Tceanc2 (Transcription elongation factor A N-terminal and central domain-containing protein 2) in Mus musculus [Q8R2M0]

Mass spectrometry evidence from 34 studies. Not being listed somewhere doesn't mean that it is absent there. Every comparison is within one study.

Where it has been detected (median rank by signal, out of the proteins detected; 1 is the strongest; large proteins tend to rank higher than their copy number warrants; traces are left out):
  immortalized bone marrow-derived macrophages — no. 2500 of 5100 (1 study)
  spleen — no. 3200 of 7600 (2 studies, 1900 to 4500)
  bone marrow inflammatory monocytes — no. 3700 of 6700 (1 study)
  B cells — no. 4000 of 7500 (1 study)
  hematopoietic progenitor cells — no. 3900 of 6600 (1 study)
  Th17 cells — no. 3800 of 6000 (1 study)
  microglia — no. 4200 of 7000 (1 study)
  Th2 cells — no. 4300 of 7100 (1 study)
  T cells — no. 4100 of 6100 (1 study)
  CD8+ T cells — no. 4600 of 7400 (4 studies, 2300 to 5400)
  spinal cord stem cell cultures — no. 4700 of 7700 (1 study)
  CD4+ T cells — no. 4600 of 7100 (5 studies, 4200 to 4800)
  BV-2 cells — no. 5200 of 8100 (1 study)
  B16-F10 cells — no. 5000 of 7400 (1 study)
  blood progenitor cells — no. 5400 of 8300 (1 study)
  spinal cord macrophages — no. 5500 of 8400 (1 study)

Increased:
  anti-IgM (40 h) vs naive — B cells purified from lymph nodes of adult C57BL/6 mice — 1.8x (n=3)
  Acly shRNA knockdown vs control — mouse C3H10T1/2 cells — 2.2x (n=3)
  CDAHFD vs regular chow — liver of mice — quantified only in CDAHFD (n=6)
  Psmb7 knockout vs ROSA control knockout, both stimulated with LPS — RAW264.7-Dox-Cas9 mouse macrophage cells with Cas9 induced by doxycycline — 2x (n=3)

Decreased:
  Compound 27 Elovl1 inhibitor (5 days) vs vehicle — cytoplasmic fraction of bone marrow cells from INR leukemic mice co-cultured with bone marrow endothelial cells — 1.6x (n=3)
  200 nM halofuginone (5 h) vs untreated, in eIF2α S/S cells — mouse embryonic fibroblasts with wild-type eIF2α (S/S) — 1.4x (n=2)
  Ctu1 knockout vs control, both DMSO — mouse EPP2 pancreatic cancer cells with doxycycline-induced Cas9 — 1.6x (n=5)
  Elp3 knockout vs control, both DMSO — mouse EPP2 pancreatic cancer cells with doxycycline-induced Cas9 — 1.8x (n=5)
  LPS (12 h) vs untreated — immortalised bone marrow-derived macrophages (iBMDM) from mice, control sgRNA — 1.7x (n=4)
  CpG vs mock — MutuDC dendritic cell line from mouse — 2.4x (n=3)

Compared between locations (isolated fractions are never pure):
  pDC vs cDC2 — Mus musculus — 1.5x lower (n=4)

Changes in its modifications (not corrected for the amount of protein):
  S14 phosphorylation (Q8R2M0): EPO vs untreated, wild-type JAK2 — mouse Ba/F3 pro-B cells expressing JAK2 — quantified only in WT EPO (n=4)
  S91 phosphorylation (Q8R2M0): Ybx1 shRNA knockdown vs non-targeting shRNA — mouse Ba/F3 pro-B cells expressing JAK2 V617F — quantified only in Ybx1 knockdown (n=4)
  S91 phosphorylation (Q8R2M0): long-acting glucagon analogue vs vehicle, chow diet — liver of mice — 1.9x higher (n=4)